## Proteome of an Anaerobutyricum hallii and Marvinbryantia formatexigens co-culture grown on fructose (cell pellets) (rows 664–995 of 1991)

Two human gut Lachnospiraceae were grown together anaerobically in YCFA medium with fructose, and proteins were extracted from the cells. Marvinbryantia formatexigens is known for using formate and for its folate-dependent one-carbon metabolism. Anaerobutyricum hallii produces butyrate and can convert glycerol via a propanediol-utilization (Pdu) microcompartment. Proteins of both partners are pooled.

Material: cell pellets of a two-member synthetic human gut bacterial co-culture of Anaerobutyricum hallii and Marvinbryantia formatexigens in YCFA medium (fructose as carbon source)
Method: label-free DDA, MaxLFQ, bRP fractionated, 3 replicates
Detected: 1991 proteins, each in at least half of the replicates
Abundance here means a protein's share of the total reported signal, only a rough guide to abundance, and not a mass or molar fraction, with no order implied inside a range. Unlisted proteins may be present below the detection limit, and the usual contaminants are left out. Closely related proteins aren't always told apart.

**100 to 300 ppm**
CS1D02G182600.1
CS3D02G052100.1.cds1
CS5B02G496000.1
CS5D02G329200.1
CS6A02G303800.1.cds1
EET58109.1 – glutamine-fructose-6-phosphate transaminase (isomerizing) from Marvinbryantia formatexigens
EET58175.1 – flavin reductase from Marvinbryantia formatexigens
EET58211.1 – DHHA1 domain protein from Marvinbryantia formatexigens
EET58214.1 – hypothetical protein BRYFOR_09812, partial from Marvinbryantia formatexigens
EET58228.1 – ABC transporter, ATP-binding protein from Marvinbryantia formatexigens
EET58240.1 – 4-hydroxy-3-methylbut-2-en-1-yl diphosphate synthase from Marvinbryantia formatexigens
EET58260.1 – EDD domain protein, DegV family from Marvinbryantia formatexigens
EET58263.1 – chaperonin HslO from Marvinbryantia formatexigens
EET58273.1 – ABC transporter, solute-binding protein from Marvinbryantia formatexigens
EET58292.1 – aspartate--ammonia ligase from Marvinbryantia formatexigens
EET58387.1 – ABC transporter, ATP-binding protein from Marvinbryantia formatexigens
EET58388.1 – ABC transporter, permease protein from Marvinbryantia formatexigens
EET58394.1 – asparagine--tRNA ligase from Marvinbryantia formatexigens
EET58454.1 – phosphoribosyl-ATP diphosphatase from Marvinbryantia formatexigens
EET58479.1 – putative phosphoribosylamine--glycine ligase from Marvinbryantia formatexigens
EET58522.1 – dinuclear metal center protein, YbgI family from Marvinbryantia formatexigens
EET58556.1 – dihydropteroate synthase from Marvinbryantia formatexigens
EET58569.1 – ABC transporter, substrate-binding protein, family 3 from Marvinbryantia formatexigens
EET58643.1 – 4Fe-4S binding domain protein from Marvinbryantia formatexigens
EET58651.1 – sugar-binding domain protein from Marvinbryantia formatexigens
EET58657.1 – NLPA lipoprotein from Marvinbryantia formatexigens
EET58658.1 – ABC transporter, ATP-binding protein from Marvinbryantia formatexigens
EET58889.1 – ParB-like protein from Marvinbryantia formatexigens
EET58903.1 – DNA polymerase III, beta subunit from Marvinbryantia formatexigens
EET58904.1 – S4 domain protein from Marvinbryantia formatexigens
EET58907.1 – DNA gyrase, A subunit from Marvinbryantia formatexigens
EET58909.1 – CobB/CobQ-like protein from Marvinbryantia formatexigens
EET58930.1 – putative chaperone protein DnaK from Marvinbryantia formatexigens
EET58943.1 – hypothetical protein BRYFOR_09049 from Marvinbryantia formatexigens
EET59007.1 – TrpR family protein YerC/YecD from Marvinbryantia formatexigens
EET59177.1 – M42 glutamyl aminopeptidase from Marvinbryantia formatexigens
EET59180.1 – aminopeptidase I zinc metalloprotease (M18) from Marvinbryantia formatexigens
EET59181.1 – glyoxalase family protein from Marvinbryantia formatexigens
EET59197.1 – TIGR00299 family protein from Marvinbryantia formatexigens
EET59199.1 – pyridine nucleotide-disulfide oxidoreductase from Marvinbryantia formatexigens
EET59262.1 – cysteine desulfurase NifS from Marvinbryantia formatexigens
EET59377.1 – phenylalanine--tRNA ligase, alpha subunit from Marvinbryantia formatexigens
EET59378.1 – phenylalanyl-tRNA synthetase subunit alpha from Marvinbryantia formatexigens
EET59392.1 – LPXTG-motif cell wall anchor domain protein from Marvinbryantia formatexigens
EET59495.1 – ribonuclease Z from Marvinbryantia formatexigens
EET59506.1 – Tex-like protein N-terminal domain protein from Marvinbryantia formatexigens
EET59578.1 – iron dependent repressor DNA binding domain protein from Marvinbryantia formatexigens
EET59583.1 – glycosyl hydrolase, family 18 from Marvinbryantia formatexigens
EET59592.1 – hypothetical protein BRYFOR_08450 from Marvinbryantia formatexigens
EET59609.1 – ABC transporter, ATP-binding protein from Marvinbryantia formatexigens
EET59610.1 – ABC transporter, ATP-binding protein from Marvinbryantia formatexigens
EET59611.1 – hypothetical protein BRYFOR_08469 from Marvinbryantia formatexigens
EET59725.1 – phosphonate ABC transporter, ATP-binding protein from Marvinbryantia formatexigens
EET59756.1 – polyamine ABC transporter, ATP-binding protein from Marvinbryantia formatexigens
EET59790.1 – putative L-ribulose-5-phosphate 4-epimerase from Marvinbryantia formatexigens
EET59871.1 – hypothetical protein BRYFOR_08245 from Marvinbryantia formatexigens
EET59887.1 – orotate phosphoribosyltransferase from Marvinbryantia formatexigens
EET59891.1 – hypothetical protein BRYFOR_08014 from Marvinbryantia formatexigens
EET59894.1 – phosphoribosylglycinamide formyltransferase from Marvinbryantia formatexigens
EET59898.1 – ATPase family associated with various cellular activities (AAA) from Marvinbryantia formatexigens
EET59985.1 – beta-galactosidase trimerization domain protein from Marvinbryantia formatexigens
EET59986.1 – glycosyl hydrolase family 3 N-terminal domain protein from Marvinbryantia formatexigens
EET60043.1 – methionyl-tRNA formyltransferase from Marvinbryantia formatexigens
EET60047.1 – protein phosphatase 2C from Marvinbryantia formatexigens
EET60055.1 – GTP-binding protein YchF from Marvinbryantia formatexigens
EET60059.1 – protein MraZ from Marvinbryantia formatexigens
EET60065.1 – UDP-N-acetylmuramoyl-L-alanine--D-glutamate ligase from Marvinbryantia formatexigens
EET60071.1 – hypothetical protein BRYFOR_07922 from Marvinbryantia formatexigens
EET60074.1 – HPr(Ser) kinase/phosphatase from Marvinbryantia formatexigens
EET60079.1 – glutamate racemase from Marvinbryantia formatexigens
EET60123.1 – preprotein translocase, SecY subunit from Marvinbryantia formatexigens
EET60125.1 – methionine aminopeptidase, type I from Marvinbryantia formatexigens
EET60174.1 – UDP-galactopyranose mutase from Marvinbryantia formatexigens
EET60176.1 – ribosomal protein S20 from Marvinbryantia formatexigens
EET60181.1 – hypothetical protein BRYFOR_07741 from Marvinbryantia formatexigens
EET60186.1 – GTP-binding protein LepA from Marvinbryantia formatexigens
EET60194.1 – ribosomal protein L11 methyltransferase from Marvinbryantia formatexigens
EET60204.1 – hypothetical protein BRYFOR_07764 from Marvinbryantia formatexigens
EET60209.1 – RelA/SpoT domain protein from Marvinbryantia formatexigens
EET60271.1 – putative phage tail component domain protein from Marvinbryantia formatexigens
EET60533.1 – hypothetical protein BRYFOR_07350 from Marvinbryantia formatexigens
EET60542.1 – hypothetical protein BRYFOR_07359 from Marvinbryantia formatexigens
EET60545.1 – hypothetical protein BRYFOR_07362 from Marvinbryantia formatexigens
EET60557.1 – hypothetical protein BRYFOR_07375 from Marvinbryantia formatexigens
EET60588.1 – hypothetical protein BRYFOR_07406 from Marvinbryantia formatexigens
EET60608.1 – hypothetical protein BRYFOR_07426 from Marvinbryantia formatexigens
EET60610.1 – putative UTP--hexose-1-phosphate uridylyltransferase from Marvinbryantia formatexigens
EET60644.1 – ATP-dependent Clp protease, ATP-binding subunit ClpX from Marvinbryantia formatexigens
EET60659.1 – glucose-1-phosphate thymidylyltransferase from Marvinbryantia formatexigens
EET60705.1 – hypothetical protein BRYFOR_07167 from Marvinbryantia formatexigens
EET60707.1 – propanediol utilization protein PduL from Marvinbryantia formatexigens
EET60790.1 – ABC transporter, ATP-binding protein from Marvinbryantia formatexigens
EET60820.1 – xylulokinase from Marvinbryantia formatexigens
EET60909.1 – trypsin from Marvinbryantia formatexigens
EET60932.1 – argininosuccinate lyase from Marvinbryantia formatexigens
EET60952.1 – YmdA/YtgF family protein from Marvinbryantia formatexigens
EET60964.1 – hypothetical protein BRYFOR_07031 from Marvinbryantia formatexigens
EET60967.1 – iron-only hydrogenase maturation rSAM protein HydG from Marvinbryantia formatexigens
EET60974.1 – dihydrofolate reductase from Marvinbryantia formatexigens
EET60975.1 – asparagine synthase (glutamine-hydrolyzing) from Marvinbryantia formatexigens
EET61007.1 – putative CoA-substrate-specific enzyme activase from Marvinbryantia formatexigens
EET61008.1 – tRNA-guanine transglycosylase from Marvinbryantia formatexigens
EET61026.1 – tryptophan--tRNA ligase from Marvinbryantia formatexigens
EET61028.1 – cysteine synthase A from Marvinbryantia formatexigens
EET61056.1 – methylglyoxal synthase from Marvinbryantia formatexigens
EET61111.1 – nicotinate phosphoribosyltransferase from Marvinbryantia formatexigens
EET61210.1 – class II glutamine amidotransferase from Marvinbryantia formatexigens
EET61234.1 – HflK protein from Marvinbryantia formatexigens
EET61235.1 – HflC protein from Marvinbryantia formatexigens
EET61239.1 – ABC transporter, substrate-binding protein, family 5 from Marvinbryantia formatexigens
EET61240.1 – ABC transporter, ATP-binding protein from Marvinbryantia formatexigens
EET61241.1 – ABC transporter, ATP-binding protein from Marvinbryantia formatexigens
EET61444.1 – ABC transporter, ATP-binding protein from Marvinbryantia formatexigens
EET61446.1 – ABC transporter, permease protein from Marvinbryantia formatexigens
EET61447.1 – ABC transporter, permease protein from Marvinbryantia formatexigens
EET61451.1 – ABC transporter, ATP-binding protein from Marvinbryantia formatexigens
EET61515.1 – Hsp20/alpha crystallin family protein from Marvinbryantia formatexigens
EET61517.1 – N-acylglucosamine 2-epimerase from Marvinbryantia formatexigens
EET61540.1 – heavy metal-associated domain protein from Marvinbryantia formatexigens
EET61569.1 – hypothetical protein BRYFOR_06252 from Marvinbryantia formatexigens
EET61570.1 – pyridoxal phosphate enzyme, YggS family from Marvinbryantia formatexigens
EET61586.1 – aluminum resistance protein from Marvinbryantia formatexigens
EET61621.1 – aspartate kinase from Marvinbryantia formatexigens
EET61622.1 – ABC transporter, ATP-binding protein from Marvinbryantia formatexigens
EET61624.1 – hydrogenase, Fe-only from Marvinbryantia formatexigens
EET61625.1 – 4Fe-4S binding domain protein from Marvinbryantia formatexigens
EET61669.1 – hypothetical protein BRYFOR_06352 from Marvinbryantia formatexigens
EET61672.1 – CO dehydrogenase/acetyl-CoA synthase delta subunit from Marvinbryantia formatexigens
EET61674.1 – CO dehydrogenase/CO-methylating acetyl-CoA synthase complex, beta subunit from Marvinbryantia formatexigens
EET61679.1 – hypothetical protein BRYFOR_06362 from Marvinbryantia formatexigens
EET61684.1 – glycerol-3-phosphate dehydrogenase from Marvinbryantia formatexigens
EET61686.1 – ribosome biogenesis GTPase Der from Marvinbryantia formatexigens
EET61704.1 – signal recognition particle-docking protein FtsY from Marvinbryantia formatexigens
EET61709.1 – fatty acid/phospholipid synthesis protein PlsX from Marvinbryantia formatexigens
EET61758.1 – hypothetical protein BRYFOR_06442 from Marvinbryantia formatexigens
EET61782.1 – hypothetical protein BRYFOR_05974 from Marvinbryantia formatexigens
EET61939.1 – metallo-beta-lactamase domain protein from Marvinbryantia formatexigens
EET61947.1 – hypothetical protein BRYFOR_06141 from Marvinbryantia formatexigens
EET62020.1 – cytidine deaminase from Marvinbryantia formatexigens
EET62027.1 – PSP1 C-terminal domain protein from Marvinbryantia formatexigens
EET62059.1 – hypothetical protein BRYFOR_05722 from Marvinbryantia formatexigens
EET62074.1 – hypothetical protein BRYFOR_05737 from Marvinbryantia formatexigens
EET62093.1 – shikimate kinase from Marvinbryantia formatexigens
EET62095.1 – oligoendopeptidase, M3 family from Marvinbryantia formatexigens
EET62167.1 – response regulator receiver domain protein from Marvinbryantia formatexigens
EET62201.1 – GTP-binding protein TypA from Marvinbryantia formatexigens
EET62205.1 – ABC transporter, permease protein from Marvinbryantia formatexigens
EET62206.1 – ABC transporter, ATP-binding protein from Marvinbryantia formatexigens
EET62207.1 – ABC transporter, ATP-binding protein from Marvinbryantia formatexigens
EET62234.1 – hypothetical protein BRYFOR_05898 from Marvinbryantia formatexigens
EET62254.1 – glutamate--ammonia ligase, catalytic domain protein from Marvinbryantia formatexigens
EET62312.1 – ferredoxin from Marvinbryantia formatexigens
EET62318.1 – transcription termination factor Rho from Marvinbryantia formatexigens
EET62322.1 – peptide chain release factor 1 from Marvinbryantia formatexigens
EET62333.1 – precorrin-4 C(11)-methyltransferase from Marvinbryantia formatexigens
EET62349.1 – porphyrin biosynthesis protein HemD from Marvinbryantia formatexigens
EET62350.1 – porphobilinogen synthase from Marvinbryantia formatexigens
EET62366.1 – hypothetical protein BRYFOR_05399 from Marvinbryantia formatexigens
EET62370.1 – hypothetical protein BRYFOR_05403 from Marvinbryantia formatexigens
EET62455.1 – hypothetical protein BRYFOR_05490 from Marvinbryantia formatexigens
EET62469.1 – hypothetical protein BRYFOR_05504 from Marvinbryantia formatexigens
EET62494.1 – hypothetical protein BRYFOR_05529 from Marvinbryantia formatexigens
EET62500.1 – glutamine--tRNA ligase from Marvinbryantia formatexigens
EET62523.1 – imidazoleglycerol phosphate synthase, cyclase subunit from Marvinbryantia formatexigens
EET62530.1 – aldose 1-epimerase from Marvinbryantia formatexigens
EET62560.1 – hypothetical protein BRYFOR_05595 from Marvinbryantia formatexigens
EET62583.1 – acetyltransferase, GNAT family from Marvinbryantia formatexigens
EET62603.1 – ATP synthase F0, B subunit from Marvinbryantia formatexigens
EET62622.1 – ABC transporter, permease protein from Marvinbryantia formatexigens
EET62632.1 – transcriptional regulator, LacI family from Marvinbryantia formatexigens
EET62640.1 – hypothetical protein BRYFOR_05675 from Marvinbryantia formatexigens
EET62673.1 – beta-ketoacyl-acyl-carrier-protein synthase II from Marvinbryantia formatexigens
EET62689.1 – 4-phosphoerythronate dehydrogenase from Marvinbryantia formatexigens
EET62750.1 – HAD hydrolase, family IA, variant 1 from Marvinbryantia formatexigens
EET62786.1 – hydrolase, alpha/beta domain protein from Marvinbryantia formatexigens
EET62792.1 – 4-alpha-glucanotransferase from Marvinbryantia formatexigens
EET62797.1 – citrate (Si)-synthase from Marvinbryantia formatexigens
EET62802.1 – oxidoreductase, aldo/keto reductase family protein from Marvinbryantia formatexigens
EET62804.1 – 4Fe-4S binding domain protein from Marvinbryantia formatexigens
EET62827.1 – glycosyl hydrolase family 3 N-terminal domain protein from Marvinbryantia formatexigens
EET62842.1 – putative N-acetylneuraminate lyase from Marvinbryantia formatexigens
EET62846.1 – ABC transporter, solute-binding protein from Marvinbryantia formatexigens
EET62860.1 – pyrroline-5-carboxylate reductase from Marvinbryantia formatexigens
EET62907.1 – ABC transporter, ATP-binding protein from Marvinbryantia formatexigens
EET62908.1 – PT repeat protein from Marvinbryantia formatexigens
EET62922.1 – UDP-N-acetylmuramate--L-alanine ligase from Marvinbryantia formatexigens
EET62924.1 – glucose-1-phosphate adenylyltransferase from Marvinbryantia formatexigens
EET62927.1 – stage V sporulation protein G from Marvinbryantia formatexigens
EET62930.1 – glycosyl hydrolase, family 43 from Marvinbryantia formatexigens
EET62956.1 – amidohydrolase family protein from Marvinbryantia formatexigens
WP_005346250.1 – 30S ribosomal protein S21
WP_005346457.1 – amino acid ABC transporter permease
WP_005350182.1 – 50S ribosomal protein L35
WP_005931064.1 – phosphoglycerate kinase from Faecalibacterium prausnitzii
WP_005931138.1 – type I glyceraldehyde-3-phosphate dehydrogenase from Faecalibacterium prausnitzii
WP_006855162.1 – electron transfer flavoprotein subunit alpha/FixB family protein from Roseburia intestinalis
WP_006856028.1 – 50S ribosomal protein L28
WP_006858773.1 – UDP-N-acetylglucosamine pyrophosphorylase from Roseburia intestinalis
WP_021906139.1 – arginine--tRNA ligase from Anaerobutyricum hallii
WP_021906150.1 – RNA-binding S4 domain-containing protein
WP_021906200.1 – type III pantothenate kinase
WP_021906420.1 – response regulator transcription factor
WP_021906536.1 – bifunctional phosphoserine phosphatase/homoserine phosphotransferase ThrH from Anaerobutyricum hallii
WP_021906592.1 – S1 RNA-binding domain-containing protein
WP_021906723.1 – N-acetyl-gamma-glutamyl-phosphate reductase
WP_021906962.1 – RpiB/LacA/LacB family sugar-phosphate isomerase
WP_021907010.1 – diol dehydratase reactivase subunit alpha from Anaerobutyricum hallii
WP_021907046.1 – ribitol-5-phosphate dehydrogenase
WP_021907066.1 – hypothetical protein
WP_021907075.1 – hypothetical protein
WP_021907099.1 – phosphoribosylglycinamide formyltransferase
WP_021907130.1 – septum site-determining protein MinD
WP_021907172.1 – ABC transporter ATP-binding protein
WP_021907269.1 – argininosuccinate lyase
WP_021907342.1 – DUF177 domain-containing protein
WP_021907382.1 – carbamoyl phosphate synthase small subunit
WP_021907411.1 – Mrp/NBP35 family ATP-binding protein from Anaerobutyricum hallii
WP_021907436.1 – Gfo/Idh/MocA family oxidoreductase
WP_021907531.1 – S-ribosylhomocysteine lyase from Anaerobutyricum hallii
WP_021907586.1 – Asp23/Gls24 family envelope stress response protein
WP_021907625.1 – 30S ribosome-binding factor RbfA
WP_021907677.1 – co-chaperone GroES
WP_021907692.1 – PTS-dependent dihydroxyacetone kinase phosphotransferase subunit DhaM
WP_021907702.1 – Fe-S cluster assembly scaffold protein NifU
WP_021907743.1 – hypothetical protein
WP_021907833.1 – 50S ribosomal protein L29 from Anaerobutyricum hallii
WP_021907850.1 – NADP-dependent malic enzyme
WP_021907924.1 – RnfABCDGE type electron transport complex subunit B
WP_021907941.1 – 50S ribosomal protein L31
WP_021908021.1 – YicC family protein from Anaerobutyricum hallii
WP_021908236.1 – ABC transporter ATP-binding protein
WP_021908250.1 – transporter substrate-binding domain-containing protein
WP_021908282.1 – ribosome biogenesis GTPase Der
WP_021908331.1 – F0F1 ATP synthase subunit beta from Anaerobutyricum hallii
WP_096238841.1 – DNA polymerase III subunit beta from Anaerobutyricum hallii
WP_096238873.1 – methionine--tRNA ligase from Anaerobutyricum hallii
WP_096238879.1 – lysine--tRNA ligase
WP_096238927.1 – sn-glycerol-1-phosphate dehydrogenase
WP_096238937.1 – hypothetical protein from Anaerobutyricum hallii
WP_096238977.1 – precorrin-4 C(11)-methyltransferase from Anaerobutyricum hallii
WP_096239005.1 – Asp-tRNA(Asn)/Glu-tRNA(Gln) amidotransferase subunit GatA from Anaerobutyricum hallii
WP_096239006.1 – Asp-tRNA(Asn)/Glu-tRNA(Gln) amidotransferase subunit GatB from Anaerobutyricum hallii
WP_096239034.1 – arsenate reductase family protein
WP_096239049.1 – diaminopimelate decarboxylase
WP_096239057.1 – ribulose-phosphate 3-epimerase
WP_096239064.1 – hypothetical protein from Anaerobutyricum hallii
WP_096239069.1 – 1-phosphofructokinase from Anaerobutyricum hallii
WP_096239072.1 – HIT family protein from Anaerobutyricum hallii
WP_096239074.1 – methionine adenosyltransferase from Anaerobutyricum hallii
WP_096239187.1 – cobalamin biosynthesis protein CobW from Anaerobutyricum hallii
WP_096239215.1 – type I 3-dehydroquinate dehydratase from Anaerobutyricum hallii
WP_096239218.1 – FAD-dependent oxidoreductase
WP_096239234.1 – pyridoxal 5'-phosphate synthase glutaminase subunit PdxT
WP_096239237.1 – ATP-binding cassette domain-containing protein from Anaerobutyricum hallii
WP_096239284.1 – methionyl-tRNA formyltransferase from Anaerobutyricum hallii
WP_096239289.1 – leucine-rich repeat domain-containing protein from Anaerobutyricum hallii
WP_096239307.1 – glycerol-3-phosphate dehydrogenase
WP_096239314.1 – CTP synthase
WP_096239338.1 – phosphoglucosamine mutase
WP_096239398.1 – 3-isopropylmalate dehydratase small subunit from Anaerobutyricum hallii
WP_096239399.1 – homoaconitate hydratase family protein from Anaerobutyricum hallii
WP_096239411.1 – hypothetical protein
WP_096239416.1 – ribonuclease
WP_096239437.1 – redox-sensing transcriptional repressor Rex from Anaerobutyricum hallii
WP_096239444.1 – enoyl-[acyl-carrier-protein] reductase FabK
WP_096239445.1 – ACP S-malonyltransferase
WP_096239446.1 – 3-oxoacyl-[acyl-carrier-protein] reductase
WP_096239447.1 – beta-ketoacyl-ACP synthase II
WP_096239487.1 – BMP family ABC transporter substrate-binding protein from Anaerobutyricum hallii
WP_096239489.1 – UMP kinase
WP_096239518.1 – ribulokinase from Anaerobutyricum hallii
WP_096239566.1 – homoserine dehydrogenase from Anaerobutyricum hallii
WP_096239576.1 – indolepyruvate ferredoxin oxidoreductase subunit alpha from Anaerobutyricum hallii
WP_096239577.1 – indolepyruvate oxidoreductase subunit beta from Anaerobutyricum hallii
WP_096239593.1 – histidinol dehydrogenase
WP_096239596.1 – alanine--tRNA ligase from Anaerobutyricum hallii
WP_096239614.1 – translation initiation factor IF-2 from Anaerobutyricum hallii
WP_096239679.1 – amino acid ABC transporter ATP-binding protein from Anaerobutyricum hallii
WP_096239683.1 – glutamate-5-semialdehyde dehydrogenase from Anaerobutyricum hallii
WP_096239777.1 – phosphate acyltransferase PlsX
WP_096239875.1 – dihydropteroate synthase from Anaerobutyricum hallii
WP_096240228.1 – UDP-N-acetylglucosamine pyrophosphorylase from Anaerobutyricum hallii
WP_096240232.1 – lactate utilization protein
WP_096240241.1 – bifunctional methylenetetrahydrofolate dehydrogenase/methenyltetrahydrofolate cyclohydrolase FolD from Anaerobutyricum hallii
WP_096240334.1 – ATP-dependent chaperone ClpB
WP_096240406.1 – molecular chaperone DnaJ from Anaerobutyricum hallii
WP_096240414.1 – 30S ribosomal protein S20 from Anaerobutyricum hallii
WP_096240426.1 – aspartate aminotransferase family protein
WP_096240445.1 – amino acid ABC transporter ATP-binding protein from Anaerobutyricum hallii
WP_096240481.1 – biosynthetic-type acetolactate synthase large subunit from Anaerobutyricum hallii
WP_096240489.1 – glutamine--tRNA ligase/YqeY domain fusion protein from Anaerobutyricum hallii
WP_096240525.1 – cysteine--tRNA ligase from Anaerobutyricum hallii
WP_096240543.1 – amidohydrolase from Anaerobutyricum hallii
WP_096240572.1 – ribonuclease J from Anaerobutyricum hallii
WP_096240716.1 – biotin/lipoyl-binding protein from Anaerobutyricum hallii
WP_096240733.1 – phosphoribosylamine--glycine ligase from Anaerobutyricum hallii
WP_096240735.1 – 5-(carboxyamino)imidazole ribonucleotide mutase
WP_096240738.1 – dihydroorotate dehydrogenase
WP_096240837.1 – aspartate--tRNA ligase
WP_096240840.1 – MBL fold metallo-hydrolase
WP_096240841.1 – NADP-dependent isocitrate dehydrogenase from Anaerobutyricum hallii
WP_096240844.1 – 4-hydroxy-tetrahydrodipicolinate reductase from Anaerobutyricum hallii
WP_096240918.1 – thioesterase family protein
WP_096240931.1 – GatB/YqeY domain-containing protein from Anaerobutyricum hallii
WP_096240949.1 – hypothetical protein from Anaerobutyricum hallii
WP_096240951.1 – valine--tRNA ligase from Anaerobutyricum hallii
WP_096241140.1 – F0F1 ATP synthase subunit alpha from Anaerobutyricum hallii
WP_096241151.1 – DegV family protein from Anaerobutyricum hallii
WP_096241168.1 – galactose mutarotase from Anaerobutyricum hallii
WP_096241217.1 – cysteine desulfurase NifS from Anaerobutyricum hallii
WP_096241244.1 – UDP-galactopyranose mutase from Anaerobutyricum hallii
WP_096241298.1 – hypothetical protein from Anaerobutyricum hallii
WP_096241299.1 – BMC domain-containing protein from Anaerobutyricum hallii
WP_096241300.1 – diol dehydratase reactivase subunit alpha from Anaerobutyricum hallii
WP_096241308.1 – isoleucine--tRNA ligase from Anaerobutyricum hallii
WP_096241310.1 – nicotinate phosphoribosyltransferase from Anaerobutyricum hallii
WP_096241315.1 – hypoxanthine phosphoribosyltransferase from Anaerobutyricum hallii
WP_096241342.1 – hypothetical protein from Anaerobutyricum hallii
WP_096241359.1 – hypothetical protein from Anaerobutyricum hallii
WP_096241360.1 – glucose-1-phosphate thymidylyltransferase RfbA
WP_096241365.1 – leucyl aminopeptidase from Anaerobutyricum hallii
WP_096241408.1 – hypothetical protein
WP_096241507.1 – YidC/Oxa1 family membrane protein insertase from Anaerobutyricum hallii
WP_096241510.1 – 3-deoxy-7-phosphoheptulonate synthase
WP_096241521.1 – HPr(Ser) kinase/phosphatase from Anaerobutyricum hallii
WP_096241555.1 – recombinase RecA from Anaerobutyricum hallii
WP_096241569.1 – threonine ammonia-lyase from Anaerobutyricum hallii
WP_096241570.1 – transcription antitermination factor NusB
WP_096241576.1 – amidophosphoribosyltransferase
WP_096241647.1 – toxic anion resistance protein
WP_134523355.1 – pyruvate, phosphate dikinase from Roseburia intestinalis
WP_157908525.1 – TIGR00730 family Rossman fold protein from Anaerobutyricum hallii